## Chlorocebus sabaeus XPOT (Exportin-T)

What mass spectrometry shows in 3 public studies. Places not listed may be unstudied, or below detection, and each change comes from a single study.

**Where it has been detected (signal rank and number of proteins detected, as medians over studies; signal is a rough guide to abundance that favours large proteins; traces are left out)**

Vero E6 cells (Chlorocebus sabaeus with Severe acute respiratory syndrome coronavirus 2) | no. 1100 of 5200 (2 studies, 960 to 1200)
Vero E6 cells | no. 1200 of 5100 (2 studies, 880 to 1400)
COS-7 cells | no. 2000 of 7900 (1 study)